Title: Polypeptide N-acetylgalactosaminyltransferase 11 (Galnt11), Mus musculus

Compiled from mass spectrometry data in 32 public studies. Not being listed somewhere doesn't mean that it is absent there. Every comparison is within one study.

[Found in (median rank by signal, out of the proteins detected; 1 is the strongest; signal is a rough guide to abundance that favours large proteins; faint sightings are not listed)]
  kidney tubules: rank 1800 of 6100 (2 studies, 1700 to 1900)
  RAW264.7 cells (Mus musculus with Streptococcus suis): rank 1300 of 2800 (1 study)
  kidney: rank 1900 of 5800 (20 studies, middle half 1700 to 2600)
  glomerulus: rank 2500 of 4200 (3 studies, 2500 to 4100)
  lung: rank 3600 of 7100 (2 studies)
  heart: rank 3800 of 6000 (2 studies, 3100 to 4400)
  brain: rank 4700 of 9200 (2 studies, 4100 to 5400)
  liver: rank 4000 of 6200 (4 studies, 2400 to 4600)

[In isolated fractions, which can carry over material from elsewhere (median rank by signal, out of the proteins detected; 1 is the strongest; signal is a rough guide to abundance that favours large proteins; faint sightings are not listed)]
  kidney, integral membranes: rank 320 of 1700 (1 study)
  kidney, extracted fraction: rank 470 of 2300 (1 study)

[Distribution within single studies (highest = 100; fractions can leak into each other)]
  kidney 100, brain 30, liver 21

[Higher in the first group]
  brain of C57BL/6J mice | 4 weeks vs 1 week of age | 4.4× (n=9)
  kidney of C57BL/6J mice | 4 weeks vs 1 week of age | 1.6× (n=10)

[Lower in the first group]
  kidney of adult mice | unilateral ureteral obstruction vs sham operation | quantified only in Sham (n=5)
  kidney of mice with hepatocyte-specific Uox deletion and control mice | liver-specific Uox knockout vs control | 1.7× (n=6)

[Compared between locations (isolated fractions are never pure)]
  Mus musculus | kidney vs brain | 3.3× higher (n=2)
  Mus musculus nuclear extract | kidney vs liver, ZT4 | quantified only in Kidney ZT4 (n=3)
  Mus musculus nuclear extract | kidney vs liver, ZT10 | 2.7× higher (n=3)
  Mus musculus | liver vs brain | 1.4× lower (n=2)